Bacillus subtilis Uncharacterized protein YbdO (ybdO)

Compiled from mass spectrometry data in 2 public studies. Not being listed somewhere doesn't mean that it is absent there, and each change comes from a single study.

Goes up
* transition phase vs late exponential phase, wild type [Bacillus subtilis 168 cells grown in LB]: quantified only in WT transition (n=4)
* 20 h vs 8 h of biofilm growth [pellicle biofilm of Bacillus subtilis NCIB 3610]: quantified only in 20 h (n=3)
* 32 h vs 8 h of biofilm growth [pellicle biofilm of Bacillus subtilis NCIB 3610]: quantified only in 32 h (n=3)